transcription antitermination protein (nusG) in Salmonella enterica [FQ312003.1_prot_CBW20175.1_4088]

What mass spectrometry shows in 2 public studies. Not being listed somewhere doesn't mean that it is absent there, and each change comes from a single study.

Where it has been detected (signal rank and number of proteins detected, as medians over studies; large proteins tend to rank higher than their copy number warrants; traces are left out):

cultured cells: rank 320 of 1600 (2 studies, 200 to 450)

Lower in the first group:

1 mM indole vs mock [Salmonella enterica serovar Typhimurium SL1344 cultures grown in LB 0.3 M NaCl for 4 h]: 1.3x (n=4)
1 mM 6-methylindole vs mock [Salmonella enterica serovar Typhimurium SL1344 cultures grown in LB 0.3 M NaCl for 4 h]: 1.3x (n=4)